Phosphoesterase (SAOUHSC_01108) in Staphylococcus aureus

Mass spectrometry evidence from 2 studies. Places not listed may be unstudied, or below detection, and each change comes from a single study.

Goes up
- 3.13 µM I16 vs DMSO, exponential phase [Staphylococcus aureus NCTC 8325 cultures in exponential growth phase]: 1.8× (n=3)
- 3.13 µM I16 vs DMSO, stationary phase [Staphylococcus aureus NCTC 8325 cultures in stationary growth phase]: 2.4× (n=3)

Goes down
- A549 cell infection environment vs TSB medium [ciprofloxacin-sensitive Staphylococcus aureus (strain NCTC 8325 background)]: 1.5× (n=3)